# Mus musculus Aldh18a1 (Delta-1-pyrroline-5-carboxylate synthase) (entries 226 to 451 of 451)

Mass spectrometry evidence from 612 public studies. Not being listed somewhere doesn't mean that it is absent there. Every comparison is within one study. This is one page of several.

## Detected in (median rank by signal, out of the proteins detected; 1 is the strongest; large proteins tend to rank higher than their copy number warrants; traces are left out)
Hoxb8-derived neutrophils	rank 1700 of 3900 (1 study)
thoracic aorta	rank 2500 of 7900 (1 study)
ventral tegmental area	rank 1600 of 3200 (1 study)
hippocampus	rank 1900 of 4800 (31 studies, middle half 1600 to 2400)
back skin dermis	rank 1200 of 1900 (1 study)
cortical GFP-negative cells	rank 1800 of 3900 (2 studies, 1500 to 2100)
blood basophils	rank 1700 of 3700 (1 study)
circle of Willis	rank 1900 of 4000 (1 study)
saliva	rank 1500 of 2700 (1 study)
cerebellum	rank 2300 of 5700 (8 studies, middle half 1700 to 2300)
retina	rank 2000 of 4500 (9 studies, middle half 1100 to 2600)
neural retina	rank 2400 of 6200 (2 studies, 2300 to 2500)
sciatic nerve	rank 2400 of 6400 (5 studies, 1100 to 3800)
right atrium	rank 2300 of 5500 (2 studies, 1700 to 2800)
CGR8 cells	rank 2400 of 6000 (1 study)
forebrain	rank 2700 of 7600 (1 study)
testis	rank 2500 of 6600 (6 studies, 1200 to 4100)
astrocytes	rank 2600 of 6800 (2 studies, 1100 to 4200)
quadriceps muscle	rank 2100 of 4000 (1 study)
left atrium	rank 2400 of 5300 (2 studies, 1700 to 3000)
nucleus pulposus	rank 2100 of 4300 (1 study)
olfactory bulb	rank 2000 of 3600 (3 studies, 1100 to 2100)
spermatocytes	rank 2800 of 7000 (1 study)
cortex	rank 2200 of 4200 (1 study)
lung	rank 2800 of 6600 (11 studies, middle half 1900 to 3300)
spinal cord	rank 2000 of 3300 (3 studies, 1600 to 2000)
muscle	rank 2100 of 3500 (1 study)
forebrain excitatory neurons	rank 2400 of 4700 (1 study)
kidney	rank 2900 of 6200 (8 studies, middle half 2600 to 3100)
dentate gyrus	rank 2600 of 4700 (1 study)
hippocampal CA pyramidal cell layer	rank 2300 of 3800 (1 study)
liver	rank 2900 of 6100 (18 studies, middle half 2300 to 3300)
peritoneal exudate cells	rank 2600 of 4700 (1 study)
peritoneal mast cells	rank 2600 of 4700 (1 study)
brain endothelial cells	rank 2900 of 5500 (3 studies, 2100 to 3700)
bone marrow neutrophils	rank 2500 of 4100 (2 studies, 2200 to 2900)
skeletal muscle	rank 3500 of 7500 (2 studies, 3200 to 3700)
heart left ventricle	rank 2800 of 5100 (2 studies, 2800 to 2900)
subcutaneous white adipose tissue	rank 3200 of 6100 (3 studies, 2700 to 4600)
soleus muscle	rank 2900 of 4800 (3 studies, 2800 to 3300)
peritoneal macrophages	rank 3500 of 6800 (1 study)
mini-oocytes	rank 3300 of 6000 (1 study)
gonadal white adipocytes	rank 3800 of 7600 (1 study)
cardiomyocytes	rank 3500 of 5800 (2 studies, 3000 to 4000)
gonadal adipose tissue	rank 3700 of 6400 (1 study)
visceral adipose tissue	rank 4400 of 8700 (1 study)
glomeruli	rank 4800 of 9700 (1 study)
subcutaneous adipose tissue	rank 4500 of 8700 (1 study)
epididymal white adipose tissue	rank 3900 of 6100 (2 studies, 3200 to 4600)
round spermatids	rank 4400 of 7000 (1 study)
brown adipose tissue	rank 4900 of 7900 (1 study)
glomerulus	rank 4700 of 7200 (2 studies, 3800 to 5600)
kidney glomerulus	rank 5900 of 8800 (1 study)

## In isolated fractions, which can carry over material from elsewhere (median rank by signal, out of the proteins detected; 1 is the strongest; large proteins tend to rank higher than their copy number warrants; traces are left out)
hepatic stellate cells, membranes	rank 53 of 3900 (1 study)
brain endothelial cells, extracellular vesicles	rank 110 of 4900 (1 study)
primary myoblasts, cytoplasm	rank 120 of 3800 (1 study)
intestinal organoids, mitochondria	rank 120 of 2700 (1 study)
small intestinal epithelial cells, membranes	rank 190 of 6400 (1 study)
embryonic fibroblasts, membranes	rank 160 of 3700 (1 study)
pancreas, soluble fraction	rank 260 of 4000 (1 study)
C2C12 cells, nucleus	rank 440 of 5800 (1 study)
bone marrow, membranes	rank 660 of 8500 (1 study)
C2C12 cells, cytoplasm	rank 680 of 6900 (1 study)
brown adipocytes, mitochondria	rank 490 of 3200 (1 study)
GT1-7 cells, mitochondria	rank 510 of 3400 (1 study)
Neuro-2a cells, soluble fraction	rank 320 of 1300 (1 study)
iKras PDAC cells, OOPS organic phase	rank 500 of 2800 (1 study)
frontal cortex, synaptosomes	rank 530 of 3000 (1 study)
embryonic stem cells, nuclear extract	rank 600 of 3200 (2 studies, 530 to 680)
pluripotent stem cells, chromatin	rank 800 of 5600 (1 study)
cerebral cortex, synaptoneurosomes	rank 1000 of 8600 (1 study)
GT1-7 cells, light organelle pellet	rank 680 of 3500 (1 study)
intestine, integral membranes	rank 540 of 1900 (1 study)
brain, mitochondria	rank 710 of 3100 (1 study)
tail tendon, soluble fraction	rank 680 of 2600 (1 study)
spleen, integral membranes	rank 640 of 2200 (1 study)
prefrontal cortex, synaptic membranes	rank 780 of 3100 (1 study)
induced regulatory T cells, cell surface	rank 690 of 2400 (1 study)
RAW264.7 cells, phagosomes	rank 770 of 2800 (1 study)
embryonic stem cells, nucleus	rank 1100 of 5400 (2 studies, 1000 to 1200)
brain, membranes	rank 980 of 3900 (3 studies, 940 to 1100)
cortical neuron soma, soma	rank 1200 of 5800 (1 study)
stem cells, chromatin	rank 1100 of 4300 (1 study)
cerebral cortex, synaptosomes	rank 1300 of 6400 (2 studies, 790 to 1800)
hippocampus, synaptosomes	rank 1400 of 6400 (2 studies, 940 to 1900)
small intestinal epithelial cells, cytosol	rank 1400 of 4900 (1 study)

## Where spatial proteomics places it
mitochondrion	cortical neurons, RAW264.7 cells

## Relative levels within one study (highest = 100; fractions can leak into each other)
right atrium 100, left atrium 96, left ventricle 11, right ventricle 3
brain 100, kidney 26, liver 24
lung 100, thymus 85, spleen 69, kidney 8
BV-2 cells 100, cultured microglia 35, microglia 15
brain 100, liver 52, kidney 51
small intestine 100, spleen 72, bone marrow 69, large intestine 65, down to kidney 8
dorsal root ganglion 100, paw skin 84, dorsal spinal cord 35, sciatic nerve 13
fractions of 4T1 cells: blebbisomes 100, 2800 g pellet 24, motile vesicles 21, large extracellular vesicles 10, down to small extracellular vesicles 1

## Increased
primary B cells from mouse lymph nodes, activated in culture; LPS + IL-4 stimulation vs naive: 3.5× (n=3)
primary B cells from mouse lymph nodes; activated vs naive: 2.9× (n=3)
CD19+ B cells sorted from lymph nodes of adult C57BL/6 mice; LPS and IL-4 (24 h) vs naive: 2.4× (n=3)
splenic CD23+ B cells from mice, purified and stimulated in vitro; TLR9 ligand added vs none, in wild-type B cells stimulated with anti-IgM and anti-CD40: 1.9× (n=4)
splenic CD23+ B cells from mice, purified and stimulated in vitro; TLR9 ligand added vs none, in Rock1 knockout B cells stimulated with anti-IgM and anti-CD40: 2× (n=4)
B cells purified from lymph nodes of adult C57BL/6 mice; anti-CD40 (40 h) vs naive: 1.6× (n=3)
B cells purified from lymph nodes of adult C57BL/6 mice; anti-CD40 + IL-4 (40 h) vs naive: 2.4× (n=3)
B cells purified from lymph nodes of adult C57BL/6 mice; anti-IgM (40 h) vs naive: 2.2× (n=3)
B cells purified from lymph nodes of adult C57BL/6 mice; anti-IgM + anti-CD40 (40 h) vs naive: 2.7× (n=3); this study has 2 more such comparisons
blastocysts from C57BL/6J female x PWK/PhJ male mice, cultured in vitro from 8-cell embryos vs full-grown oocytes of C57BL/6J female mice; blastocyst vs full-grown oocyte: quantified only in Blastocyst (n=2)
single pre-implantation mouse embryos; FOXO inhibitor vs none, both under mTOR inhibitor for 5 days: 1.6× (n=4)
flow-sorted bone marrow neutrophils of adult mice; Candida albicans infection (5 days) vs PBS injection: 8.6× (n=3)
sorted CD45-intermediate B220-intermediate IgM-negative pro- and pre-B cell precursors from bone marrow of mice; leukemia with heterozygous mutant IL7R vs control pro/pre-B cells: 1.7× (n=3)
sorted CD45-intermediate B220-intermediate IgM-negative pro- and pre-B cell precursors from bone marrow of mice; leukemia with homozygous mutant IL7R vs control pro/pre-B cells: 1.7× (n=3)
brown adipose tissue of adult mice; germline Ucp1 knockout vs wild type: 1.4× (n=8)
EpCAM+ colonic epithelial cells sorted from distal colon of C57BL/6 mice; wild-type C. rodentium-attached cells (6 dpi) vs uninfected: 1.9× (n=3)
EpCAM+ colonic epithelial cells sorted from distal colon of C57BL/6 mice; CRM12 C. rodentium-attached cells (6 dpi) vs uninfected: 2× (n=3)
mouse embryonic fibroblasts and early iPSC colonies during reprogramming with Yamanaka factors; CYLD-deficient vs wild-type, day 3 of reprogramming: 1.6× (n=3)
mouse embryonic fibroblasts and early iPSC colonies during reprogramming with Yamanaka factors; CYLD-deficient vs wild-type, day 4 of reprogramming: 1.5× (n=3)
mouse embryonic fibroblasts and early iPSC colonies during reprogramming with Yamanaka factors; day 3 vs day 0 of reprogramming, wild-type: 1.7× (n=3)
mouse embryonic fibroblasts and early iPSC colonies during reprogramming with Yamanaka factors; day 3 vs day 0 of reprogramming, CYLD-deficient: 1.7× (n=3)
mouse E14Tg2a embryonic stem cells; CHIR99021 only (PD0325901 withdrawn) for 3 days vs 2iL: 1.6× (n=3)
mouse E14 embryonic stem cells cultured without feeders; hypoxia (2% O2, 7 days) vs normoxia (20% O2): 1.6× (n=2)
mouse EPP2 pancreatic cancer cells with doxycycline-induced Cas9; Elp3 knockout vs control, both DMSO: 1.7× (n=5)
mouse EPP2 pancreatic cancer cells with doxycycline-induced Cas9; Ctu1 knockout vs control, both with 50 nM rapamycin: 2.3× (n=5)
mouse EPP2 pancreatic cancer cells with doxycycline-induced Cas9; Elp3 knockout vs control, both with 50 nM rapamycin: 2.3× (n=5)
mouse embryonic stem cell-derived gastruloids; 120 h vs 0 h: 2× (n=3)
ultrapure mitochondria isolated from hearts of 11-week-old mice; Ssbp1 knockout vs control: 14× (n=5)
ultrapure mitochondria isolated from hearts of 17-week-old mice; Ssbp1 knockout vs control: 15× (n=5)
heart tissue of mice; heterozygous Chchd10 mutant knock-in vs wild type: 3.4× (n=4)
heart of young mice; cardiac-specific Cox10 knockout vs wild type: 3.7× (n=5)
Percoll-purified mitochondria from hearts of mice; Polrmt knockout vs control: 160× (n=9)
Percoll-purified mitochondria from hearts of mice; Tfam knockout vs control: quantified only in Tfam KO (n=2)
Percoll-purified mitochondria from hearts of mice; Mterf4 knockout vs control: quantified only in Mterf4 KO (n=4)
Percoll-purified mitochondria from hearts of mice; Lrpprc knockout vs control: quantified only in Lrpprc KO (n=3); this study has 2 more such comparisons
heart tissue of mice; Barth syndrome model vs wild type, both given solvent: 26× (n=3)
hearts of mice; AAV wild-type Rbm20 vs PBS, in wild-type mice: 1.7× (n=4)
hearts of mice; Rbm20-R636Q homozygous (DCM) vs wild type, both given PBS: 2.4× (n=4)
left ventricular heart tissue of mice with cardiomyocyte-selective Rhot1/2 deletion or controls; cardiomyocyte Rhot1/2 knockout vs control, at 1 day of age: 1.6× (n=6)
left ventricular heart tissue of mice with cardiomyocyte-selective Rhot1/2 deletion or controls; cardiomyocyte Rhot1/2 knockout vs control, at 4 weeks of age: 1.6× (n=6)
hippocampus of adult mice; trichostatin A vs DMSO vehicle, in type 2 diabetic mice: 1.6× (n=5)
intestinal crypts from 100-day-old Apc+/Min mice; Stard7 intestinal epithelial knockout vs Stard7 floxed control, in Apc+/Min mice: 1.8× (n=5)
intestinal epithelial cells isolated from the colon of mice; wild-type Citrobacter rodentium infection vs uninfected: 1.6× (n=2)
mini-gut organoids grown from mouse Lgr5+ intestinal stem cells in Matrigel; differentiated enterocyte-like state (Wnt inhibition with IWP-2) vs crypt-like state (Wnt stimulation with CHIR99021): 1.6× (n=3)
mini-gut organoids grown in Matrigel from mouse Lgr5+ intestinal stem cells; differentiated (Wnt inhibition, IWP-2) vs crypt-like (Wnt stimulation, CHIR99021): 1.6× (n=3)
kidney of male mice; ischemia-reperfusion injury vs sham, both on control diet: 1.7× (n=3)
kidney of male mice; ischemia-reperfusion injury vs sham, both on methionine-deprived diet: 1.6× (n=3)
extracted fraction of kidneys from mice; Pkd1nl/nl vs wild type: quantified only in Pkd1 nl/nl (n=4)
kidney of mice with hepatocyte-specific Uox deletion and control mice; liver-specific Uox knockout vs control: 1.6× (n=6)
Slc33a1 knockout KPK mouse lung cancer cells; Slc33a1 knockout with empty vector vs Slc33a1 cDNA add-back: 2.2× (n=3)
mitochondria isolated from liver of adult C3H/HeJ mice; DEN-induced tumor vs saline-treated liver: 22× (n=8)
mitochondria isolated from liver of adult C3H/HeJ mice; DEN-induced tumor vs nontumor tissue of DEN-treated mice: 25× (n=9)
liver of mice; CDAHFD vs regular chow: 2.9× (n=6)
liver of mice; 2% cholesterol vs none, both Coasy ASO on CDAHFD: 1.8× (n=6)
liver of male C57BL/6 mice; CCl4 vs olive oil control: 2.2× (n=3)
liver of LAP-tTA/tetO-MYC mice; MYC-driven hepatocellular carcinoma (MYC on) vs normal liver (MYC off): 4× (n=9)
livers of adult female mice after 24 h fasting; hepatocyte Tsc1 knockout with RagA GTP vs wild type: 1.8× (n=4)
liver of mice; liver-specific Lonp1 knockout vs wild type: 16× (n=3)
cytoplasmic fraction of livers from 3-month-old C57BL/6 mice; hepatocyte-specific Atg7 knockout vs control: 3.7×
liver of mice; high-fat diet vs normal chow diet: 1.9× (n=8)
lung tissue of mice; bleomycin-induced fibrosis at day 28 vs healthy day 0: 1.6× (n=4)
lung tissue of mice; bleomycin vs saline, in Vcan heterozygous mice: 4.3× (n=3)
quiescent primary lung fibroblasts from mice, grown to confluence in culture; 32 °C vs 37 °C, both in 350 mOsm/l medium: 1.4× (n=2)
allograft tumors of mouse melanoma cells grown in C57BL/6 mice; Ndufs4 knockout vs non-targeting control: 1.7× (n=4)
naive CD4+ T cells purified from spleens of mice; 24 h activation with anti-CD3/CD28 vs resting, young mice: 1.6× (n=3)
YFP-high sorted Purkinje neurons of mice; Mfn2 knockout vs control, at 8 weeks: 4.8× (n=3)
right ventricle of mice; Pkp2 conditional knockout vs control: 1.8× (n=5)
testes of adult mice; Mov10l1 conditional knockout vs littermate control: 1.6× (n=5)

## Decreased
splenic follicular B cells from mice, sorted and activated in culture with anti-IgM and IL-4 for 24 h; Myc knockout vs control: 1.5× (n=3)
single pre-implantation mouse embryos; mTOR inhibitor (2 days) vs normal E4.5: 1.7× (n=5)
single pre-implantation mouse embryos; mTOR inhibitor (5 days) vs normal E4.5: 2.1× (n=4)
single pre-implantation mouse embryos; CPT1 inhibitor vs none, both under mTOR inhibitor for 5 days: 2.2× (n=4)
in vitro activated cytotoxic T lymphocytes from mouse, maintained in IL-2; Usp30 knockout vs wild type, IL-2 maintained: 2.9× (n=4)
in vitro activated cytotoxic T lymphocytes from mouse, maintained in IL-2; Usp30 knockout vs wild type, both restimulated with anti-CD3 for 4.5 h: 2.5× (n=4)
in vitro activated cytotoxic T lymphocytes from mouse, maintained in IL-2; Usp30 knockout vs wild type, both restimulated with anti-CD3 for 4.5 h plus cycloheximide: 3× (n=4)
mouse embryonic stem cells (E14TG2a) differentiated towards epiblast-like cells; 24 h of epiblast-like cell induction vs untreated: 1.8× (n=4)
epiblast-like cells differentiated for 48 h from mouse J1 embryonic stem cells vs naive mouse J1 embryonic stem cells cultured in 2i/LIF; epiblast-like cells (48 h differentiation) vs naive embryonic stem cells, both wild type: 1.9× (n=3)
mouse embryonic stem cell-derived gastruloids; 48 h vs 0 h: 2.4× (n=3)
mouse embryonic stem cell-derived gastruloids; 72 h vs 0 h: 2.1× (n=3)
immortalized bone-marrow-derived macrophages from mice; Pam3CSK4 priming then transfected Kdo2-lipid A vs untreated: 1.7× (n=3)
immortalized bone-marrow-derived macrophages from mice; Pam3CSK4 priming then transfected lipid IVa vs untreated: 2.8× (n=3)
kidney of C57BL/6J mice; 4 weeks vs 1 week of age: 2.5× (n=10)
liver of mice; advanced NASH (fibrotic) vs normal: 2.9× (n=8)
cytoplasmic fraction of livers from 3-month-old C57BL/6 mice; p62 T352A knock-in vs p62 wild type, both with hepatocyte Atg7 knockout: 4×
cultured primary mouse mast cells; IgE and IL-4 vs untreated: 1.7× (n=4)
mouse MBEC4 brain microvascular endothelial cells; GCN2iB vs DMSO, in normal arginine medium: 1.7× (n=3)
SILAC heavy-labelled mouse MIN6 insulinoma cells; lean-mouse adipocyte EVs (ultracentrifugation) vs vehicle: 1.7× (n=4)
mouse NIH/3T3 fibroblasts; cycloheximide vs control: 1.6× (n=4)
NIH3T3 mouse fibroblast stable clones expressing human Erk1; Erk1 R84H vs wild-type Erk1, day 1: 1.9× (n=3)
pancreas of mice; cerulein-induced acute pancreatitis vs sham: 1.6× (n=6)
prostate tissue of mice; hormone pellet (8 weeks) vs untreated: 1.9× (n=7)
sciatic nerve of C57BL/6J mice; 14-week-old vs 4-week-old females: 1.5× (n=3)
back skin of mice; old vs young: 1.6× (n=4)
subcutaneous white adipose tissue of male C57BL/6J mice; cold (5 °C) vs thermoneutral (30 °C), 3 weeks: 1.6× (n=5)

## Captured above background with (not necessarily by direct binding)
immunoprecipitates from the cytoplasmic fraction of mouse B16 melanoma cells; anti-EZH2 pull-down vs IgG control: quantified only in EZH2 IP (n=3)
APEX2 proximity-labelling streptavidin pull-downs from mouse C2C12 myoblasts; Twinkle-APEX2 vs empty vector: 8.7× (n=3)
APEX2 proximity-labelling streptavidin pull-downs from mouse C2C12 myoblasts; Twinkle-K320E-APEX2 vs empty vector: 15× (n=3)
streptavidin pull-downs of biotinylated proteins from embryoid bodies derived from mouse E14 embryonic stem cells; BioID2-CLUH vs GFP-BioID2: quantified only in EB BioID2-CLUH (n=3)
anti-AP-2α pull-downs from embryonic mouse telencephalon (cortex) lysates vs anti-IgG pull-downs from embryonic mouse telencephalon (cortex) lysates; AP-2α pull-down vs control IgG: quantified only in AP-2α pull-down (n=5)
anti-FLAG pull-downs from Atg7 knockout mouse embryonic fibroblasts; ATG7(1) pull-down vs empty vector pull-down: 4.5× (n=3)
streptavidin pull-downs of biotinylated proteins from mouse E14 embryonic stem cells; BioID2-CLUH vs GFP-BioID2: quantified only in ESC BioID2-CLUH (n=3)
immunoprecipitates from wild-type E16.5 foetal testes of mice; anti-TPR IP vs control rabbit serum IP: quantified only in TPR IP (n=3)
anti-GFP pull-downs from mouse fibroblasts expressing EGFP-tagged bait; EGFP-Fis1 pull-down vs EGFP-OMP25 pull-down: 2.1× (n=3)
anti-HA pull-downs from mouse N2a cells stably expressing HA-FLAG-tagged proteins; HA-FLAG-CCNF pull-down vs HA-FLAG-TBC1D7 pull-down: 2.9× (n=3)
anti-FLAG pull-downs from conditionally immortalized mouse podocytes (hsMPs) expressing 3XFLAG-tagged protein; 3XFLAG-TAZ pull-down vs 3XFLAG-Ruby pull-down: quantified only in TAZ bait (n=5)
anti-CHD1 pull-downs of crosslinked chromatin from mouse prostate adenocarcinoma epithelial cells vs anti-IgG pull-downs of crosslinked chromatin from mouse prostate adenocarcinoma epithelial cells; CHD1 antibody pull-down vs IgG control pull-down: 10× (n=2)

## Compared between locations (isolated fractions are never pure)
Mus musculus 4T1 cells; big EVs vs small EVs: quantified only in big EVs (n=3)
extracellular vesicles from mouse 4T1 breast cancer cells; MoVes vs small EVs: 37× higher (n=3)
extracellular vesicles from mouse 4T1 breast cancer cells; MoVes vs large EVs: 1.9× higher (n=3)
Mus musculus; isolated brain endothelial cells vs full brain tissue: 2.9× lower (n=4)
Mus musculus; cTECs vs mTECs: 1.5× lower (n=3)
Mus musculus; dorsal spinal cord vs dorsal root ganglia: 2.7× lower (n=6)
FACS-sorted cells from mouse embryonic stem cell-derived gastruloids; BFP-positive vs reporter-negative cells: 2× lower (n=3)
Mus musculus; kidney vs brain: 3.9× lower (n=2)
Mus musculus; kidney vs brain: 2× lower (n=2)
heart tissue of mice; left atrium vs left ventricle: 8.9× higher (n=3)
Mus musculus; liver vs brain: 4.1× lower (n=2)
Mus musculus; liver vs brain: 2× lower (n=2)
Mus musculus; lung vs kidney: 9.8× higher (n=3)
Mus musculus nuclear extract; lung vs liver, ZT10: 5× higher (n=3)
Mus musculus; preCFU-E vs preMegE, both wild type: 1.9× higher (n=3)
heart tissue of mice; right atrium vs right ventricle: 30× higher (n=3)
Mus musculus; epithelial cell-enriched fraction vs whole jejunum tissue: 2× higher (n=9)
Mus musculus T-cell blasts; TIS vs parental cell lysate: 6.4× lower (n=3)
Mus musculus T-cell blasts; exosomes vs parental cell lysate: 6.8× lower (n=3)
Mus musculus T-cell blasts; TIS vs parental cell lysate: 4.7× lower (n=3)
Mus musculus T-cell blasts; exosomes vs parental cell lysate: 15× lower (n=3)
soleus muscle of mice, dissected into parts; tendon vs muscle-tendon junction: 2.7× higher (n=4)

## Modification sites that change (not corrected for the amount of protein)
S420 phosphorylation (Q9Z110): ULK1/ULK2 double knockout mouse embryonic fibroblasts; HBSS starvation (1 h) vs fed DMEM, in ULK1-re-expressing cells: 2.9× higher (n=5)
S429 phosphorylation (Q9Z110): ULK1/ULK2 double knockout mouse embryonic fibroblasts; HBSS starvation (1 h) vs fed DMEM, in ULK1-re-expressing cells: 2.1× higher (n=5)
S431 phosphorylation (Q9Z110): ULK1/ULK2 double knockout mouse embryonic fibroblasts; HBSS starvation (1 h) vs fed DMEM, in ULK1-re-expressing cells: 1.9× higher (n=5)